## Proteins in serum-free conditioned medium of human HCC4006 lung adenocarcinoma cells (rows 1–426 of 853)

HCC4006 is a human lung adenocarcinoma cell line with an activating EGFR exon 19 deletion. Cells were rinsed and kept for 24 hours in serum-free RPMI-1640. The conditioned medium was then filtered, concentrated and analysed.

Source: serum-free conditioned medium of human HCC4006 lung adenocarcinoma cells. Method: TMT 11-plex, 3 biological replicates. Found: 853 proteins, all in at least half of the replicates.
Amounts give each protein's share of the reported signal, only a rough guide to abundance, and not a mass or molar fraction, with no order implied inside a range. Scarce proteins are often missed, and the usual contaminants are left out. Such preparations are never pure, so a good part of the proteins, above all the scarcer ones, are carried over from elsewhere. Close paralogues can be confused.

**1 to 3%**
Complement C4-B (C4B); Calsyntenin-1 (CLSTN1); Alpha-enolase (ENO1); Galectin-3-binding protein (LGALS3BP); SPARC (SPARC); Testican-2 (SPOCK2); Thrombospondin-1 (THBS1).

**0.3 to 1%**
Actin, cytoplasmic 1 (ACTB); Alpha-actinin-4 (ACTN4); Agrin (AGRN); Fructose-bisphosphate aldolase A (ALDOA); Annexin A2 (ANXA2); Annexin A5 (ANXA5); Amyloid-beta precursor protein (APP); Attractin (ATRN); Beta-2-microglobulin (B2M); CD44 antigen (CD44); Cofilin-1 (CFL1); Clathrin heavy chain 1 (CLTC); Collagen alpha-2(IV) chain (COL4A2); Carboxypeptidase E (CPE); Cystatin-SN (CST1); Cystatin-S (CST4); Elongation factor 2 (EEF2); EGF-containing fibulin-like extracellular matrix protein 1 (EFEMP1); Filamin-A (FLNA); Filamin-B (FLNB); Fibronectin (FN1); Follistatin-related protein 1 (FSTL1); Polypeptide N-acetylgalactosaminyltransferase 2 (GALNT2); Glyceraldehyde-3-phosphate dehydrogenase (GAPDH); Glucose-6-phosphate isomerase (GPI).
Glutathione S-transferase P (GSTP1); Heterogeneous nuclear ribonucleoproteins A2/B1 (HNRNPA2B1); Heterogeneous nuclear ribonucleoproteins C1/C2 (HNRNPC); Heat shock protein HSP 90-alpha (HSP90AA1); Heat shock 70 kDa protein 4 (HSPA4); Heat shock cognate 71 kDa protein (HSPA8); Basement membrane-specific heparan sulfate proteoglycan core protein (HSPG2); Insulin-like growth factor-binding protein 7 (IGFBP7); Keratin, type II cytoskeletal 7 (KRT7); Keratin, type II cytoskeletal 8 (KRT8); Laminin subunit alpha-5 (LAMA5); L-lactate dehydrogenase A chain (LDHA); Prelamin-A/C (LMNA); Hepatocyte growth factor receptor (MET); 72 kDa type IV collagenase (MMP2); Matrilysin (MMP7); Moesin (MSN); Nucleolin (NCL); NPC intracellular cholesterol transporter 2 (NPC2); Nucleophosmin (NPM1); Profilin-1 (PFN1); Phosphoglycerate mutase 1 (PGAM1); Phosphoglycerate kinase 1 (PGK1); Polymeric immunoglobulin receptor (PIGR); Pyruvate kinase PKM (PKM).
Tissue-type plasminogen activator (PLAT); Urokinase-type plasminogen activator (PLAU); Plectin (PLEC); Procollagen-lysine,2-oxoglutarate 5-dioxygenase 1 (PLOD1); Peptidyl-prolyl cis-trans isomerase A (PPIA); Peroxiredoxin-1 (PRDX1); Prosaposin (PSAP); Peroxidasin homolog (PXDN); Sulfhydryl oxidase 1 (QSOX1); Testican-1 (SPOCK1); Transgelin-2 (TAGLN2); Transforming growth factor-beta-induced protein ig-h3 (TGFBI); Transketolase (TKT); Triosephosphate isomerase (TPI1); Tubulin alpha-1B chain (TUBA1B); Tubulin beta-4B chain (TUBB4B); Ubiquitin-like modifier-activating enzyme 1 (UBA1); Vinculin (VCL); Transitional endoplasmic reticulum ATPase (VCP); 14-3-3 protein zeta/delta (YWHAZ).

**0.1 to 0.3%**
ATP-citrate synthase (ACLY); CD166 antigen (ALCAM); Annexin A1 (ANXA1); Annexin A3 (ANXA3); Amyloid beta precursor like protein 2 (APLP2); Zinc-alpha-2-glycoprotein (AZGP1); Beta-1,4-galactosyltransferase 1 (B4GALT1); Beta-1,4-galactosyltransferase 5 (B4GALT5); Biliverdin reductase A (BLVRA); Bone morphogenetic protein 1 (BMP1); Complement C4-A (C4A); Calmodulin-3 (CALM3); Calreticulin (CALR); Calumenin (CALU); Cullin-associated NEDD8-dissociated protein 1 (CAND1); Adenylyl cyclase-associated protein 1 (CAP1); Caprin-1 (CAPRIN1); CCN family member 1 (CCN1); T-complex protein 1 subunit theta (CCT8).
CD109 antigen (CD109); CD59 glycoprotein (CD59); Cadherin-1 (CDH1); Complement factor B (CFB); Complement factor H (CFH); Chloride intracellular channel protein 1 (CLIC1); Cellular retinoic acid-binding protein 2 (CRABP2); Cystatin-C (CST3); Cystatin-M (CST6); Pro-cathepsin H (CTSH); Cathepsin Z (CTSZ); Src substrate cortactin (CTTN); Dystroglycan 1 (DAG1); Desmoglein-2 (DSG2); Elongation factor 1-alpha 1 (EEF1A1); Elongation factor 1-alpha 2 (EEF1A2); Elongation factor 1-gamma (EEF1G); Eukaryotic initiation factor 4A-I (EIF4A1); Eukaryotic translation initiation factor 5A-1 (EIF5A).
Ezrin (EZR); Junctional adhesion molecule A (F11R); Protein FAM3C (FAM3C); Fatty acid synthase (FASN); Fibrillin-1 (FBN1); Follistatin-related protein 4 (FSTL4); Glucose-6-phosphate 1-dehydrogenase (G6PD); Polypeptide N-acetylgalactosaminyltransferase 10 (GALNT10); Polypeptide N-acetylgalactosaminyltransferase 5 (GALNT5); Growth arrest-specific protein 6 (GAS6); Beta-1,3-galactosyl-O-glycosyl-glycoprotein beta-1,6-N-acetylglucosaminyltransferase 3 (GCNT3); Growth/differentiation factor 15 (GDF15); Rab GDP dissociation inhibitor beta (GDI2); Gamma-glutamylcyclotransferase (GGCT); Gamma-glutamyl hydrolase (GGH); Glyoxalase domain-containing protein 4 (GLOD4); Golgi membrane protein 1 (GOLM1); Glypican-1 (GPC1); Gelsolin (GSN).
Histone H1.3 (H1-3); Histone H2A type 2-C (H2AC20); Histone H2B type 2-E (H2BC21); Histone H3-7 (H3-7); Histone H4 (H4C1); Beta-hexosaminidase subunit alpha (HEXA); Beta-hexosaminidase subunit beta (HEXB); Heterogeneous nuclear ribonucleoprotein A1 (HNRNPA1); Heterogeneous nuclear ribonucleoprotein A/B (HNRNPAB); Heterogeneous nuclear ribonucleoprotein D0 (HNRNPD); Heterogeneous nuclear ribonucleoprotein K (HNRNPK); Heat shock protein HSP 90-beta (HSP90AB1); Endoplasmin (HSP90B1); Heat shock 70 kDa protein 1B (HSPA1B); Endoplasmic reticulum chaperone BiP (HSPA5); Serine protease HTRA1 (HTRA1); Isocitrate dehydrogenase [NADP] cytoplasmic (IDH1); Iduronate 2-sulfatase (IDS); Insulin-like growth factor-binding protein 2 (IGFBP2).
Insulin-like growth factor-binding protein 3 (IGFBP3); Importin-7 (IPO7); Ras GTPase-activating-like protein IQGAP1 (IQGAP1); Kallikrein-6 (KLK6); Importin subunit beta-1 (KPNB1); Keratin, type I cytoskeletal 18 (KRT18); Keratin, type I cytoskeletal 19 (KRT19); Laminin subunit alpha-3 (LAMA3); Laminin subunit beta-1 (LAMB1); Laminin subunit gamma-1 (LAMC1); Laminin subunit gamma-2 (LAMC2); Neutrophil gelatinase-associated lipocalin (LCN2); L-lactate dehydrogenase B chain (LDHB); Low-density lipoprotein receptor (LDLR); Galectin-3 (LGALS3); Legumain (LGMN); Lysyl oxidase homolog 2 (LOXL2); Lipolysis-stimulated lipoprotein receptor (LSR); Alpha-mannosidase 2 (MAN2A1).
Malate dehydrogenase, cytoplasmic (MDH1); Malate dehydrogenase, mitochondrial (MDH2); Midkine (MDK); Multiple inositol polyphosphate phosphatase 1 (MINPP1); Mucin-5B (MUC5B); Major vault protein (MVP); Myosin-9 (MYH9); Nicotinamide phosphoribosyltransferase (NAMPT); Nucleoside diphosphate kinase B (NME2); Puromycin-sensitive aminopeptidase (NPEPPS); Neuropilin-1 (NRP1); Nucleobindin-1 (NUCB1); Obg-like ATPase 1 (OLA1); Ubiquitin thioesterase OTUB1 (OTUB1); Protein disulfide-isomerase (P4HB); Polyadenylate-binding protein 1 (PABPC1); Peptidyl-glycine alpha-amidating monooxygenase (PAM); Protocadherin-1 (PCDH1); Proliferating cell nuclear antigen (PCNA).
Proprotein convertase subtilisin/kexin type 9 (PCSK9); Protein disulfide-isomerase A3 (PDIA3); Protein disulfide-isomerase A4 (PDIA4); PDZ and LIM domain protein 1 (PDLIM1); Phosphoglucomutase-1 (PGM1); Multifunctional procollagen lysine hydroxylase and glycosyltransferase LH3 (PLOD3); Plastin-3 (PLS3); Purine nucleoside phosphorylase (PNP); Peptidyl-prolyl cis-trans isomerase B (PPIB); Peroxiredoxin-2 (PRDX2); Peroxiredoxin-6 (PRDX6); Vitamin K-dependent protein S (PROS1); Proteasome subunit alpha type-6 (PSMA6); Polypyrimidine tract-binding protein 1 (PTBP1); Prostaglandin E synthase 3 (PTGES3); Receptor-type tyrosine-protein phosphatase F (PTPRF); Receptor-type tyrosine-protein phosphatase kappa (PTPRK); Glycogen phosphorylase, liver form (PYGL); Small ribosomal subunit protein RACK1 (RACK1).
Ribonuclease T2 (RNASET2); Ribonuclease inhibitor (RNH1); Small ribosomal subunit protein eS12 (RPS12); Protein S100-A11 (S100A11); Protein S100-A6 (S100A6); 45 kDa calcium-binding protein (SDF4); Semaphorin-4B (SEMA4B); Leukocyte elastase inhibitor (SERPINB1); Plasminogen activator inhibitor 1 (SERPINE1); Kunitz-type protease inhibitor 1 (SPINT1); Spectrin alpha chain, non-erythrocytic 1 (SPTAN1); Sushi repeat-containing protein SRPX2 (SRPX2); Stanniocalcin-2 (STC2); Stress-induced-phosphoprotein 1 (STIP1); Transaldolase (TALDO1); Threonine--tRNA ligase 1, cytoplasmic (TARS1); Tissue factor pathway inhibitor (TFPI); Transforming growth factor beta-2 proprotein (TGFB2); Metalloproteinase inhibitor 1 (TIMP1).
Metalloproteinase inhibitor 2 (TIMP2); Tubulointerstitial nephritis antigen-like (TINAGL1); Tropomyosin alpha-4 chain (TPM4); Tubulin beta chain (TUBB); Thioredoxin (TXN); Thioredoxin domain-containing protein 17 (TXNDC17); Thioredoxin reductase 1, cytoplasmic (TXNRD1); UL16-binding protein 2 (ULBP2); Vasorin (VASN); Versican core protein (VCAN); Vimentin (VIM); WD repeat-containing protein 1 (WDR1); WAP four-disulfide core domain protein 2 (WFDC2); X-ray repair cross-complementing protein 5 (XRCC5); 14-3-3 protein epsilon (YWHAE); 14-3-3 protein gamma (YWHAG).

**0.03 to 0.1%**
Alpha-actinin-1 (ACTN1); Actin-related protein 3 (ACTR3); Disintegrin and metalloproteinase domain-containing protein 10 (ADAM10); Disintegrin and metalloproteinase domain-containing protein 9 (ADAM9); Adhesion G-protein coupled receptor G6 (ADGRG6); Anterior gradient protein 2 homolog (AGR2); Adenosylhomocysteinase (AHCY); Neuroblast differentiation-associated protein AHNAK (AHNAK); Activator of 90 kDa heat shock protein ATPase homolog 1 (AHSA1); Adenylate kinase 2, mitochondrial (AK2); Aldo-keto reductase family 1 member B1 (AKR1B1); Retinaldehyde dehydrogenase 3 (ALDH1A3); Fructose-bisphosphate aldolase C (ALDOC); Angiopoietin-related protein 4 (ANGPTL4); Acidic leucine-rich nuclear phosphoprotein 32 family member A (ANP32A); Annexin A8 (ANXA8); AP-2 complex subunit beta (AP2B1); DNA repair nuclease/redox regulator APEX1 (APEX1).
Coatomer subunit delta (ARCN1); Rho GDP-dissociation inhibitor 2 (ARHGDIB); Actin-related protein 2/3 complex subunit 2 (ARPC2); Bifunctional purine biosynthesis protein ATIC (ATIC); V-type proton ATPase subunit S1 (ATP6AP1); Basigin (BSG); Complement C1r subcomponent (C1R); Calcium-binding protein 39 (CAB39); Calpain-2 catalytic subunit (CAPN2); C-C motif chemokine 2 (CCL2); CCN family member 2 (CCN2); T-complex protein 1 subunit gamma (CCT3); T-complex protein 1 subunit epsilon (CCT5); T-complex protein 1 subunit eta (CCT7); Complement decay-accelerating factor (CD55); CD9 antigen (CD9); Cadherin-3 (CDH3); Cell adhesion molecule CEACAM6 (CEACAM6).
Complement factor I (CFI); Calsyntenin-3 (CLSTN3); Clusterin (CLU); Carboxymethylenebutenolidase homolog (CMBL); Collagen alpha-1(XVIII) chain (COL18A1); Collagen alpha-1(V) chain (COL5A1); Coatomer subunit alpha (COPA); Coronin-1C (CORO1C); Coactosin-like protein (COTL1); Ceruloplasmin (CP); Cysteine-rich protein 2 (CRIP2); Cysteine and glycine-rich protein 1 (CSRP1); Cystatin-B (CSTB); Collagen triple helix repeat-containing protein 1 (CTHRC1); Cathepsin B (CTSB); Cathepsin L2 (CTSV); Discoidin, CUB and LCCL domain-containing protein 2 (DCBLD2); DNA damage-binding protein 1 (DDB1).
Scavenger receptor cysteine-rich domain-containing protein DMBT1 (DMBT1); DnaJ homolog subfamily B member 11 (DNAJB11); Desmocollin-2 (DSC2); Destrin (DSTN); EGF-like repeat and discoidin I-like domain-containing protein 3 (EDIL3); Elongation factor 1-beta (EEF1B2); Ephrin-A5 (EFNA5); Epidermal growth factor receptor (EGFR); Eukaryotic translation initiation factor 3 subunit B (EIF3B); Bifunctional glutamate/proline--tRNA ligase (EPRS1); ERO1-like protein alpha (ERO1A); Eukaryotic peptide chain release factor subunit 1 (ETF1); Exostosin-1 (EXT1); Exostosin-like 2 (EXTL2); Fructose-1,6-bisphosphatase 1 (FBP1); IgGFc-binding protein (FCGBP); Farnesyl pyrophosphate synthase (FDPS); Peptidyl-prolyl cis-trans isomerase FKBP4 (FKBP4).
Filamin-C (FLNC); Fascin (FSCN1); Follistatin (FST); Tissue alpha-L-fucosidase (FUCA1); Plasma alpha-L-fucosidase (FUCA2); Ras GTPase-activating protein-binding protein 1 (G3BP1); Polypeptide N-acetylgalactosaminyltransferase 6 (GALNT6); Neutral alpha-glucosidase AB (GANAB); Rab GDP dissociation inhibitor alpha (GDI1); Ganglioside GM2 activator (GM2A); Glutathione S-transferase omega-1 (GSTO1); Histone H1.4 (H1-4); Histone H1.5 (H1-5); Histidine--tRNA ligase, cytoplasmic (HARS1); Hepatoma-derived growth factor (HDGF); Adenosine 5'-monophosphoramidase HINT1 (HINT1); HLA class I histocompatibility antigen, C alpha chain (HLA-C); High mobility group protein B1 (HMGB1).
High mobility group protein B2 (HMGB2); Heterogeneous nuclear ribonucleoprotein F (HNRNPF); Hypoxanthine-guanine phosphoribosyltransferase (HPRT1); Heat shock 70 kDa protein 13 (HSPA13); Heat shock protein beta-1 (HSPB1); 10 kDa heat shock protein, mitochondrial (HSPE1); Interleukin enhancer-binding factor 2 (ILF2); Interleukin enhancer-binding factor 3 (ILF3); Integrin alpha-3 (ITGA3); Integrin beta-1 (ITGB1); LIM and SH3 domain protein 1 (LASP1); Galectin-1 (LGALS1); Vesicular integral-membrane protein VIP36 (LMAN2); Lamin-B1 (LMNB1); Leucine-rich alpha-2-glycoprotein (LRG1); Leukotriene A-4 hydrolase (LTA4H); Microtubule-associated protein 4 (MAP4); S-adenosylmethionine synthase isoform type-2 (MAT2A).
Lactadherin (MFGE8); Metallothionein-1E (MT1E); Myosin light polypeptide 6 (MYL6); Protein NDNF (NDNF); Neogenin (NEO1); Protein Niban 2 (NIBAN2); 5'-nucleotidase (NT5E); Nuclear ubiquitous casein and cyclin-dependent kinase substrate 1 (NUCKS1); Nuclear migration protein nudC (NUDC); ADP-sugar pyrophosphatase (NUDT5); Proliferation-associated protein 2G4 (PA2G4); Parkinson disease protein 7 (PARK7); Poly(rC)-binding protein 1 (PCBP1); Protein-L-isoaspartate(D-aspartate) O-methyltransferase (PCMT1); ProSAAS (PCSK1N); Protein disulfide-isomerase A6 (PDIA6); 6-phosphogluconate dehydrogenase, decarboxylating (PGD); 6-phosphogluconolactonase (PGLS).
Phosphatidylinositol transfer protein beta isoform (PITPNB); Inorganic pyrophosphatase (PPA1); Peptidyl-prolyl cis-trans isomerase C (PPIC); Serine/threonine-protein phosphatase 2A 65 kDa regulatory subunit A alpha isoform (PPP2R1A); Peroxiredoxin-5, mitochondrial (PRDX5); Glucosidase 2 subunit beta (PRKCSH); Serine protease 23 (PRSS23); Phosphoserine aminotransferase (PSAT1); Proteasome subunit alpha type-3 (PSMA3); Proteasome subunit beta type-2 (PSMB2); Proteasome subunit beta type-4 (PSMB4); Proteasome activator complex subunit 2 (PSME2); Inactive tyrosine-protein kinase 7 (PTK7); Sulfhydryl oxidase 2 (QSOX2); GTP-binding nuclear protein Ran (RAN); Arginine--tRNA ligase, cytoplasmic (RARS1); Histone-binding protein RBBP4 (RBBP4); RNA-binding motif protein, X chromosome (RBMX).
Ribonuclease pancreatic (RNASE1); Large ribosomal subunit protein uL1 (RPL10A); Large ribosomal subunit protein uL10 (RPLP0); Large ribosomal subunit protein P2 (RPLP2); Small ribosomal subunit protein uS3 (RPS3); Small ribosomal subunit protein uS2 (RPSA); Ribosome-binding protein 1 (RRBP1); Protein S100-A13 (S100A13); Neuroendocrine protein 7B2 (SCG5); Semaphorin-3A (SEMA3A); Semaphorin-7A (SEMA7A); Septin-9 (SEPTIN9); Alpha-1-antichymotrypsin (SERPINA3); Serpin B5 (SERPINB5); Serpin B7 (SERPINB7); Glia-derived nexin (SERPINE2); Serpin H1 (SERPINH1); Protein SET (SET).
14-3-3 protein sigma (SFN); Sphingomyelin phosphodiesterase (SMPD1); Superoxide dismutase [Cu-Zn] (SOD1); Spectrin beta chain, non-erythrocytic 1 (SPTBN1); Suppressor of tumorigenicity 14 protein (ST14); Stathmin (STMN1); Heterogeneous nuclear ribonucleoprotein Q (SYNCRIP); Treacle protein (TCOF1); T-complex protein 1 subunit alpha (TCP1); Thymosin beta-4 (TMSB4X); Tripeptidyl-peptidase 1 (TPP1); Twisted gastrulation protein homolog 1 (TWSG1); Ubiquitin-conjugating enzyme E2 L3 (UBE2L3); Ubiquitin-conjugating enzyme E2 N (UBE2N); Ubiquitin-conjugating enzyme E2 variant 1 (UBE2V1); UTP--glucose-1-phosphate uridylyltransferase (UGP2); Vacuolar protein sorting-associated protein 29 (VPS29); 14-3-3 protein beta/alpha (YWHAB).
14-3-3 protein theta (YWHAQ).

Thrombospondin-1, SPARC, galectin-3-binding protein and the salivary-type cystatins CST4 and CST1 are prominent secreted products. Glycolytic enzymes (ENO1, ALDOA, PGK1, GAPDH, PKM) also rank high. Such cytoplasmic proteins in conditioned medium usually reflect some cell leakage or vesicle release, not classical secretion.